**Staphylococcus aureus dltD Protein DltD [Q2FZW3]**

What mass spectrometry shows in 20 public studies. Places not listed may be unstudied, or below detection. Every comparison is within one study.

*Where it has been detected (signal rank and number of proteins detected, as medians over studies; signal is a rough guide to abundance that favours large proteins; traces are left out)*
• cultured cells [no. 370 of 1400 (18 studies, middle half 270 to 500)]

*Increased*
• crizotinib (0.5x MIC, 2 h) vs untreated [S. aureus Newman cultured in TSB]: 1.8× (n=3)
• A549 cell infection environment vs TSB medium [ciprofloxacin-resistant Staphylococcus aureus (strain NCTC 8325 background)]: 1.9× (n=3)
• A549 cell infection environment vs TSB medium [ciprofloxacin-sensitive Staphylococcus aureus (strain NCTC 8325 background)]: 1.9× (n=3)
• growth in milk vs growth on bovine serum [Staphylococcus aureus JE2 (MRSA) cultures grown on agar]: 2.2× (n=5)
• TiO2 nanotube surface vs plain 3D-printed titanium surface [Staphylococcus aureus NCTC 8325 bacteria adhered to 3D-printed Ti-6Al-4V ELI surfaces for 8 h]: 2.3× (n=3)

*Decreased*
• nanopillar surface NW-850-5 vs smooth titanium control surface [Staphylococcus aureus Newman cells recovered from titanium discs after 24 h]: 1.8× (n=3)
• 6 h vs 3 h of growth [cells of Staphylococcus aureus USA300 LAC grown in TSB]: 1.6× (n=4)
• 16 h vs 3 h of growth [cells of Staphylococcus aureus USA300 LAC grown in TSB]: 2.1× (n=4)
• 6 h vs 3 h of growth [secreted proteins from Staphylococcus aureus USA300 LAC cultures grown in TSB]: 2× (n=4)
• 16 h vs 3 h of growth [secreted proteins from Staphylococcus aureus USA300 LAC cultures grown in TSB]: 2.8× (n=4)